**Liver proteome of untreated male SHR-CRP rats (Rattus norvegicus) (rows 1–371 of 4081)**

Livers came from adult male spontaneously hypertensive rats carrying a human C-reactive protein transgene, driven by the apoE promoter so that it is expressed in the liver. This strain models inflammation together with metabolic syndrome. These animals drank plain tap water for four weeks and served as untreated controls in a study of beetroot juice. Whole liver tissue was analysed by label-free shotgun proteomics.

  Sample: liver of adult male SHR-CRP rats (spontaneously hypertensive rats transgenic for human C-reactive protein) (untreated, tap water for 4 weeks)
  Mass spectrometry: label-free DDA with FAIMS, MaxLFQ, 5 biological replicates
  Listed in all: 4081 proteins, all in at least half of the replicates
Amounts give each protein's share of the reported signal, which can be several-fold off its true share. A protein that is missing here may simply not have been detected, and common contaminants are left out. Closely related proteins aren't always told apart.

symbol	description	abundance (%)
Hbb	Hemoglobin subunit beta-1	2.9
Cps1	Carbamoyl-phosphate synthase [ammonia], mitochondrial	2.7
P11517	Hemoglobin subunit beta-2	2.7
Hba1	Hemoglobin subunit alpha-1/2	2.5
Fabp1	Fatty acid-binding protein, liver	2.3
Gsta1	Glutathione S-transferase alpha-1	1.6
Gstm2	Glutathione S-transferase Mu 2	1.6
Aldob	Fructose-bisphosphate aldolase B	1.4
Gapdh	Glyceraldehyde-3-phosphate dehydrogenase	1.4
Ca3	Carbonic anhydrase 3	1.2
Bhmt	Betaine--homocysteine S-methyltransferase 1	1.1
Ass1	Argininosuccinate synthase	0.94
Gsta3	Glutathione S-transferase alpha-3	0.9
Ldha	L-lactate dehydrogenase A chain	0.85
Hmgcs2	Hydroxymethylglutaryl-CoA synthase, mitochondrial	0.8
Hist1h2bl	Histone H2B type 1	0.78
Rida	2-iminobutanoate/2-iminopropanoate deaminase	0.75
Sod1	Superoxide dismutase [Cu-Zn]	0.74
Got2	Aspartate aminotransferase, mitochondrial	0.73
H2ac18	Histone H2A type 2-A	0.72
Eef1a1	Elongation factor 1-alpha 1	0.72
Actg1/Actb	Actin, cytoplasmic 2	0.69
Mgst1	Microsomal glutathione S-transferase 1	0.66
Atp5f1b	ATP synthase F(1) complex catalytic subunit beta, mitochondrial	0.63
Alb	Albumin	0.62
Glud1	Glutamate dehydrogenase 1, mitochondrial	0.61
Cyp2c11	Cytochrome P450 2C11	0.57
Gstm1	Glutathione S-transferase Mu 1	0.57
Cat	Catalase	0.53
Baat	Bile acid-CoA:amino acid N-acyltransferase	0.52
Aldh6a1	Methylmalonate-semialdehyde/malonate-semialdehyde dehydrogenase [acylating], mitochondrial	0.51
Aldh2	Aldehyde dehydrogenase, mitochondrial	0.47
Pklr	Pyruvate kinase PKLR	0.46
Etfb	Electron transfer flavoprotein subunit beta	0.45
Rgn	Regucalcin	0.45
Atp5f1a	ATP synthase F(1) complex subunit alpha, mitochondrial	0.43
Cth	Cystathionine gamma-lyase	0.43
H4c2	Histone H4	0.43
Fbp1	Fructose-1,6-bisphosphatase 1	0.42
Acaa2	3-ketoacyl-CoA thiolase, mitochondrial	0.42
Tkfc	Triokinase/FMN cyclase	0.41
Comt	Catechol O-methyltransferase	0.41
Ugt2b17	UDP-glucuronosyltransferase 2B17	0.39
Hspd1	60 kDa heat shock protein, mitochondrial	0.35
Ahcy	Adenosylhomocysteinase	0.34
Pc	Pyruvate carboxylase, mitochondrial	0.33
Eno1	Alpha-enolase	0.32
Ppid	Peptidyl-prolyl cis-trans isomerase D	0.31
Prdx1	Peroxiredoxin-1	0.31
Cyb5a	Cytochrome b5	0.3
Acadl	Long-chain specific acyl-CoA dehydrogenase, mitochondrial	0.3
Fah	Fumarylacetoacetase	0.29
Otc	Ornithine transcarbamylase, mitochondrial	0.29
Tst	Thiosulfate sulfurtransferase	0.29
Dbi	Acyl-CoA-binding protein	0.28
Akr1c9	3-alpha-hydroxysteroid dehydrogenase	0.28
Ndrg2	Protein NDRG2	0.27
Slc25a5	ADP/ATP translocase 2	0.27
Hspe1	10 kDa heat shock protein, mitochondrial	0.27
Ddt	D-dopachrome decarboxylase	0.26
Icam1	Intercellular adhesion molecule 1	0.26
Tubb4b	Tubulin beta-4B chain	0.26
Hadha	Trifunctional enzyme subunit alpha, mitochondrial	0.25
Krt8	Keratin, type II cytoskeletal 8	0.25
Mdh2	Malate dehydrogenase, mitochondrial	0.25
Tkt	Transketolase	0.25
Adh1	Alcohol dehydrogenase 1	0.24
Hsp90ab1	Heat shock protein HSP 90-beta	0.24
Arg1	Arginase-1	0.24
Cse1l	Exportin-2	0.24
Akr1c12	Aldo-keto reductase family 1, member C12	0.24
Mat1a	S-adenosylmethionine synthase isoform type-1	0.24
Fasn	Fatty acid synthase	0.23
Gpd1	Glycerol-3-phosphate dehydrogenase [NAD(+)], cytoplasmic	0.23
Echs1	Enoyl-CoA hydratase, mitochondrial	0.22
Sult1a1	Sulfotransferase 1A1	0.22
Prdx6	Peroxiredoxin-6	0.22
Sord	Sorbitol dehydrogenase	0.21
Eif3a	Eukaryotic translation initiation factor 3 subunit A	0.21
Ugt1a1	UDP-glucuronosyltransferase 1A1	0.21
Hpd	4-hydroxyphenylpyruvate dioxygenase	0.21
Hadh	Hydroxyacyl-coenzyme A dehydrogenase, mitochondrial	0.2
Hspa5	Endoplasmic reticulum chaperone BiP	0.2
Aldh9a1	4-trimethylaminobutyraldehyde dehydrogenase	0.2
Aldh7a1	Alpha-aminoadipic semialdehyde dehydrogenase	0.2
Decr1	2,4-dienoyl-CoA reductase [(3E)-enoyl-CoA-producing], mitochondrial	0.2
Krt18	Keratin, type I cytoskeletal 18	0.2
Pdia3	Protein disulfide-isomerase A3	0.2
Acly	ATP-citrate synthase	0.19
Ywhae	14-3-3 protein epsilon	0.19
Blvrb		0.19
Eef2	Elongation factor 2	0.19
P4hb	Protein disulfide-isomerase	0.19
Acsl1	Long-chain-fatty-acid--CoA ligase 1	0.18
Hspa8	Heat shock cognate 71 kDa protein	0.18
Hsd11b1	11-beta-hydroxysteroid dehydrogenase 1	0.18
Prdx4	Peroxiredoxin-4	0.18
Hsp90b1	Endoplasmin	0.18
Pecr	Peroxisomal trans-2-enoyl-CoA reductase	0.18
H3-3b	Histone H3.3	0.18
Mdh1	Malate dehydrogenase, cytoplasmic	0.17
Idh1	Isocitrate dehydrogenase [NADP] cytoplasmic	0.17
Sardh	Sarcosine dehydrogenase, mitochondrial	0.17
Pah	Phenylalanine-4-hydroxylase	0.17
Pgk1	Phosphoglycerate kinase 1	0.17
Haao	3-hydroxyanthranilate 3,4-dioxygenase	0.17
P02761	Major urinary protein	0.17
Aldh4a1	Delta-1-pyrroline-5-carboxylate dehydrogenase, mitochondrial	0.16
Ces1d	Carboxylesterase 1D	0.16
Abhd14b	Putative protein-lysine deacylase ABHD14B	0.16
H1f2	H1.2 linker histone, cluster member	0.16
Pebp1	Phosphatidylethanolamine-binding protein 1	0.16
Ivd	Isovaleryl-CoA dehydrogenase, mitochondrial	0.16
Got1	Aspartate aminotransferase, cytoplasmic	0.16
Calr	Calreticulin	0.16
Dmgdh	Dimethylglycine dehydrogenase, mitochondrial	0.15
Ephx1	Epoxide hydrolase 1	0.15
Prdx5	Peroxiredoxin-5, mitochondrial	0.15
Scp2	Sterol carrier protein 2	0.15
Park7	Parkinson disease protein 7 homolog	0.14
Hoga1	4-hydroxy-2-oxoglutarate aldolase, mitochondrial	0.14
Tpi1	Triosephosphate isomerase	0.14
Ppia	Peptidyl-prolyl cis-trans isomerase A	0.14
Uqcrc1	Cytochrome b-c1 complex subunit 1, mitochondrial	0.14
Atp5pd	ATP synthase peripheral stalk subunit d, mitochondrial	0.14
Rps13	Small ribosomal subunit protein uS15	0.14
Ak2	Adenylate kinase 2, mitochondrial	0.14
Eci1	Enoyl-CoA delta isomerase 1, mitochondrial	0.13
Ugt2b	UDP-glucuronosyltransferase 2B2	0.13
A0A0G2JUD2		0.13
Hnrnpul1	Heterogeneous nuclear ribonucleoprotein U-like 1	0.13
Hdhd3		0.13
Slc25a13	Electrogenic aspartate/glutamate antiporter SLC25A13, mitochondrial	0.13
Hsd17b10	3-hydroxyacyl-CoA dehydrogenase type-2	0.13
Gstz1	Maleylacetoacetate isomerase	0.13
Cyp2d26	Cytochrome P450 2D26	0.13
Gpx1	Glutathione peroxidase 1	0.13
Mt-co2	Cytochrome c oxidase subunit 2	0.12
Hgd	Homogentisate 1,2-dioxygenase	0.11
Phb2	Prohibitin-2	0.11
Gulo	L-gulonolactone oxidase	0.11
Etfa	Electron transfer flavoprotein subunit alpha, mitochondrial	0.11
Vdac1	Non-selective voltage-gated ion channel VDAC1	0.11
Rpl7	Large ribosomal subunit protein uL30	0.11
Hao1	2-Hydroxyacid oxidase 1	0.11
Uox	Uricase	0.11
Akr1d1	Aldo-keto reductase family 1 member D1	0.11
Tf	Serotransferrin	0.11
Kyat3	Kynurenine--oxoglutarate transaminase 3	0.11
Gstt3		0.11
Bdh1	D-beta-hydroxybutyrate dehydrogenase, mitochondrial	0.11
Aldh3a2	Aldehyde dehydrogenase family 3 member A2	0.11
Chdh	Choline dehydrogenase, mitochondrial	0.11
Cyb5r3	NADH-cytochrome b5 reductase 3	0.11
Hadhb	Trifunctional enzyme subunit beta, mitochondrial	0.11
Cox4i1	Cytochrome c oxidase subunit 4 isoform 1, mitochondrial	0.11
Nme2	Nucleoside diphosphate kinase B	0.11
Hint1	Adenosine 5'-monophosphoramidase HINT1	0.11
Gstk1	Glutathione S-transferase kappa 1	0.11
Lias	Lipoyl synthase, mitochondrial	0.11
Aldh8a1	2-aminomuconic semialdehyde dehydrogenase	0.1
Slc25a3	Solute carrier family 25 member 3	0.1
Vcp	Transitional endoplasmic reticulum ATPase	0.1
Pcbd1	Pterin-4-alpha-carbinolamine dehydratase	0.1
Rpl13	Large ribosomal subunit protein eL13	0.1
Acat1	Acetyl-CoA acetyltransferase, mitochondrial	0.1
Pygl	Glycogen phosphorylase, liver form	0.1
Idh2	Isocitrate dehydrogenase [NADP], mitochondrial	0.1
Aldh1b1	Aldehyde dehydrogenase X, mitochondrial	0.099
Acaca	Acetyl-CoA carboxylase 1	0.098
Tuba1c	Tubulin alpha-1C chain	0.098
Myh9	Myosin-9	0.098
Acaa1a	3-ketoacyl-CoA thiolase A, peroxisomal	0.097
Pnp	Purine nucleoside phosphorylase	0.097
Asl	Argininosuccinate lyase	0.096
Ftl1	Ferritin light chain 1	0.096
Rdh7	Retinol dehydrogenase 7	0.095
Tmt1b	Thiol S-methyltransferase TMT1B	0.095
Igg-2a	Ig gamma-2A chain C region	0.095
Aldh1l1	Cytosolic 10-formyltetrahydrofolate dehydrogenase	0.094
Pdia6	Protein disulfide-isomerase A6	0.094
Sdha	Succinate dehydrogenase [ubiquinone] flavoprotein subunit, mitochondrial	0.094
Adk	Adenosine kinase	0.093
P01835	Ig kappa chain C region, B allele	0.093
Psmd11	26S proteasome non-ATPase regulatory subunit 11	0.092
Gnmt	Glycine N-methyltransferase	0.091
Cyc1	Cytochrome c-1	0.091
Acox1	Peroxisomal acyl-coenzyme A oxidase 1	0.09
Hacl1	2-hydroxyacyl-CoA lyase 1	0.09
Sult1b1	Sulfotransferase 1B1	0.09
Hsd17b2	Estradiol 17-beta-dehydrogenase 2	0.09
Gsta2	Glutathione S-transferase alpha-2	0.088
Rps2	Small ribosomal subunit protein uS5	0.088
Rps27a	Ubiquitin-ribosomal protein eS31 fusion protein	0.087
Ftcd	Formimidoyltransferase-cyclodeaminase	0.087
Akr7a2	Aflatoxin B1 aldehyde reductase member 2	0.087
Qdpr	Dihydropteridine reductase	0.086
Acadm	Medium-chain specific acyl-CoA dehydrogenase, mitochondrial	0.086
Pfn1	Profilin-1	0.086
Nipsnap1	Nipsnap homolog 1	0.085
Glul	Glutamine synthetase	0.085
Tubb5	Tubulin beta-5 chain	0.083
Atp5mf	ATP synthase F(0) complex subunit f, mitochondrial	0.082
Rps4x	Small ribosomal subunit protein eS4	0.082
Hspa9	Stress-70 protein, mitochondrial	0.082
Pgam1	Phosphoglycerate mutase 1	0.082
Pdgfrb	Platelet-derived growth factor receptor beta	0.082
Ces1f	Liver carboxylesterase 1F	0.082
Eci2	Enoyl-CoA delta isomerase 2	0.081
Clip1	CAP-Gly domain-containing linker protein 1	0.081
Hsd17b4	Peroxisomal multifunctional enzyme type 2	0.08
Rpl23a	Large ribosomal subunit protein uL23	0.079
Lap3	Cytosol aminopeptidase	0.078
Grhpr	Glyoxylate reductase/hydroxypyruvate reductase	0.078
Atp5po	ATP synthase peripheral stalk subunit OSCP, mitochondrial	0.078
Ugt2b15	UDP-glucuronosyltransferase 2B15	0.077
Mtch2	Mitochondrial carrier 2	0.077
Hnrnpa2b1	Heterogeneous nuclear ribonucleoproteins A2/B1	0.077
Ywhaz	14-3-3 protein zeta/delta	0.077
Pgrmc1	Membrane-associated progesterone receptor component 1	0.076
Canx	Calnexin	0.076
Cyp2d1	Cytochrome P450 2D1	0.076
Etfdh	Electron transfer flavoprotein-ubiquinone oxidoreductase, mitochondrial	0.076
Apoe	Apolipoprotein E	0.076
Suclg2	Succinyl-CoA ligase subunit beta	0.075
Rps14	Small ribosomal subunit protein uS11	0.075
Txn	Thioredoxin	0.075
Upb1	Beta-ureidopropionase	0.075
Hsp90aa1	Heat shock protein HSP 90-alpha	0.075
Rplp2	Large ribosomal subunit protein P2	0.075
Ak4	Adenylate kinase 4, mitochondrial	0.074
Suox	Sulfite oxidase, mitochondrial	0.074
Echdc3	Enoyl-CoA hydratase domain-containing protein 3, mitochondrial	0.074
Lrrc59	Leucine-rich repeat-containing protein 59	0.074
Scyl1	N-terminal kinase-like protein	0.073
Nit2	Omega-amidase NIT2	0.073
Maob	Amine oxidase [flavin-containing] B	0.073
Gbe1	1,4-alpha-glucan branching enzyme	0.073
Glyatl1	Glycine N-acyltransferase-like protein	0.073
Hp	Haptoglobin	0.072
Rhoa	Transforming protein RhoA	0.072
Rps8	Small ribosomal subunit protein eS8	0.071
Acox2	Peroxisomal acyl-coenzyme A oxidase 2	0.071
Rpl35	Large ribosomal subunit protein uL29	0.071
Atp5mk	ATP synthase F(0) complex subunit k, mitochondrial	0.071
Selenbp1	Methanethiol oxidase	0.071
Rps28	Small ribosomal subunit protein eS28	0.071
Uroc1	Urocanate hydratase	0.07
Hsd17b11	Estradiol 17-beta-dehydrogenase 11	0.07
Rps16	Small ribosomal subunit protein uS9	0.07
Rpl22	Large ribosomal subunit protein eL22	0.07
LOC120093108	Dehydrogenase/reductase SDR family member 7-like	0.069
Fh	Fumarate hydratase, mitochondrial	0.069
Rpl31	Large ribosomal subunit protein eL31	0.069
Ugp2	UTP--glucose-1-phosphate uridylyltransferase	0.069
Fdps	Farnesyl pyrophosphate synthase	0.069
Hsd3b5	NADPH-dependent 3-keto-steroid reductase Hsd3b5	0.069
Sod2	Superoxide dismutase [Mn], mitochondrial	0.068
Gcdh	Glutaryl-CoA dehydrogenase, mitochondrial	0.068
Rpl4	Large ribosomal subunit protein uL4	0.067
Ndufa4		0.067
Acads	Short-chain specific acyl-CoA dehydrogenase, mitochondrial	0.066
Gdi2	Rab GDP dissociation inhibitor beta	0.066
Pgd	6-phosphogluconate dehydrogenase, decarboxylating	0.066
Rpl10a	Large ribosomal subunit protein uL1	0.066
Khk	Ketohexokinase	0.066
Slc25a10	Mitochondrial dicarboxylate carrier	0.066
Uqcrc2	Cytochrome b-c1 complex subunit 2, mitochondrial	0.066
Actn4	Alpha-actinin-4	0.066
Ppib	Peptidyl-prolyl cis-trans isomerase B	0.065
Rps19	Small ribosomal subunit protein eS19	0.065
Cyp2c23	Cytochrome P450 2C23	0.065
Sult1c1	Sulfotransferase 1C1	0.065
Aox1	Aldehyde oxidase 1	0.063
Rpsa	Small ribosomal subunit protein uS2	0.063
Akr1a1	Aldo-keto reductase family 1 member A1	0.063
Phb1	Prohibitin 1	0.063
Bphl	Biphenyl hydrolase-like (Serine hydrolase)	0.063
Ehhadh	Peroxisomal bifunctional enzyme	0.063
Rpl12	Large ribosomal subunit protein uL11	0.063
Atp5f1d	ATP synthase F(1) complex subunit delta, mitochondrial	0.063
Gnai2	Guanine nucleotide-binding protein G(i) subunit alpha-2	0.062
Taldo1	Transaldolase	0.062
Stard10	START domain-containing protein 10	0.06
Ddost	Dolichyl-diphosphooligosaccharide--protein glycosyltransferase 48 kDa subunit	0.06
Glyat	Glycine N-acyltransferase	0.06
Atp5f1c	ATP synthase F(1) complex subunit gamma, mitochondrial	0.06
Pck1	Phosphoenolpyruvate carboxykinase, cytosolic [GTP]	0.06
Rpl8	Large ribosomal subunit protein uL2	0.06
Rdh16	Retinol dehydrogenase 16	0.06
Abcd3	ATP-binding cassette sub-family D member 3	0.06
Mpst	3-mercaptopyruvate sulfurtransferase	0.059
Suclg1	Succinate--CoA ligase [ADP/GDP-forming] subunit alpha, mitochondrial	0.059
Dld	Dihydrolipoyl dehydrogenase, mitochondrial	0.059
Atp5mg	ATP synthase F(0) complex subunit g, mitochondrial	0.059
Csad	Cysteine sulfinic acid decarboxylase	0.059
Rpl17	Large ribosomal subunit protein uL22	0.059
Cycs	Cytochrome c, somatic	0.059
Rps20	Small ribosomal subunit protein uS10	0.058
Tpm3	Tropomyosin alpha-3 chain	0.058
Pdia4	Protein disulfide-isomerase A4	0.058
Atp5pb	ATP synthase peripheral stalk subunit b, mitochondrial	0.058
Rpn2	Dolichyl-diphosphooligosaccharide--protein glycosyltransferase subunit 2	0.058
Mttp	Microsomal triglyceride transfer protein large subunit	0.057
Oat	Ornithine aminotransferase, mitochondrial	0.057
Pgm1	Phosphoglucomutase-1	0.057
Dhtkd1	2-oxoadipate dehydrogenase complex component E1	0.056
Slc25a16	Solute carrier family 25 member 16	0.056
Rpl7a	Large ribosomal subunit protein eL8	0.056
Hagh	Hydroxyacylglutathione hydrolase, mitochondrial	0.056
Rpl26	Large ribosomal subunit protein uL24	0.056
Ugdh	UDP-glucose 6-dehydrogenase	0.056
A1i3	Alpha-1-inhibitor 3	0.055
Slc25a1	Tricarboxylate transport protein, mitochondrial	0.055
Psme1	Proteasome activator complex subunit 1	0.055
Vdac2	Non-selective voltage-gated ion channel VDAC2	0.055
Rpn1	Dolichyl-diphosphooligosaccharide--protein glycosyltransferase subunit 1	0.055
Sds	L-serine dehydratase/L-threonine deaminase	0.055
Akr1c13	Aldo-keto reductase family 1, member C13	0.054
Amacr	Alpha-methylacyl-CoA racemase	0.054
Rpl24	Large ribosomal subunit protein eL24	0.054
Hint2	Histidine triad nucleotide binding protein 2	0.054
Rpl14	Large ribosomal subunit protein eL14	0.054
Atp5f1e	ATP synthase F(1) complex subunit epsilon, mitochondrial	0.054
Rrbp1	Ribosome-binding protein 1	0.054
Serpina1	Alpha-1-antiproteinase	0.054
Rps15a	Small ribosomal subunit protein uS8	0.054
Cox6c2	Cytochrome c oxidase subunit 6C-2	0.053
Gstt2	Glutathione S-transferase theta-2	0.053
Fkbp2	Peptidyl-prolyl cis-trans isomerase	0.053
Rpl6	Large ribosomal subunit protein eL6	0.053
Ech1	Delta(3,5)-Delta(2,4)-dienoyl-CoA isomerase, mitochondrial	0.053
Aco1	Cytoplasmic aconitate hydratase	0.053
Cyp2c6	Cytochrome P450 2C6	0.053
Rps18	Small ribosomal subunit protein uS13	0.052
Rpl27	Large ribosomal subunit protein eL27	0.052
Por	NADPH--cytochrome P450 reductase	0.052
Mpc2	Mitochondrial pyruvate carrier 2	0.051
Ca2	Carbonic anhydrase 2	0.051
Cyp2e1	Cytochrome P450 2E1	0.051
Rpl13a	Large ribosomal subunit protein uL13	0.051
Shmt1	Serine hydroxymethyltransferase	0.051
Adam10	Disintegrin and metalloproteinase domain-containing protein 10	0.051
Acadvl	Very long-chain specific acyl-CoA dehydrogenase, mitochondrial	0.051
Tpt1	Translationally-controlled tumor protein	0.051
Sucla2	Succinyl-CoA ligase subunit beta	0.051
Gsta4	Glutathione S-transferase alpha-4	0.05
Aadat	Kynurenine/alpha-aminoadipate aminotransferase, mitochondrial	0.05
C3	Complement C3	0.05
Gk	Glycerol kinase	0.05
Rpl18	Large ribosomal subunit protein eL18	0.05
Rack1	Small ribosomal subunit protein RACK1	0.05
Gsto1	Glutathione S-transferase omega-1	0.05
Nsdhl	Sterol-4-alpha-carboxylate 3-dehydrogenase, decarboxylating	0.05
Cox5a	Cytochrome c oxidase subunit 5A, mitochondrial	0.049
A0A0G2JUZ5		0.049
Ogdh	2-oxoglutarate dehydrogenase complex component E1	0.049
Hibadh	3-hydroxyisobutyrate dehydrogenase, mitochondrial	0.049
Rpl3	Large ribosomal subunit protein uL3	0.049
Rps6	Small ribosomal subunit protein eS6	0.048
Nampt	Nicotinamide phosphoribosyltransferase	0.048
Nadk2	NAD kinase 2, mitochondrial	0.048
Nnt	NAD(P) transhydrogenase, mitochondrial	0.048
Rps7	Small ribosomal subunit protein eS7	0.048
Gpi	Glucose-6-phosphate isomerase	0.048
Carhsp1	Calcium-regulated heat stable protein 1	0.048
Pds5a	Sister chromatid cohesion protein PDS5 homolog A	0.047
Hpx	Hemopexin	0.047
Aco2	Aconitate hydratase, mitochondrial	0.047
Myl6	Myosin light polypeptide 6	0.047
Dlst	Dihydrolipoyllysine-residue succinyltransferase component of 2-oxoglutarate dehydrogenase complex, mitochondrial	0.047

The most abundant proteins are classic hepatocyte proteins: urea-cycle enzymes (Cps1, Ass1), Bhmt, liver fatty acid-binding protein, aldolase B and several glutathione S-transferases. Hemoglobin chains rank at the very top, consistent with blood retained in the liver tissue.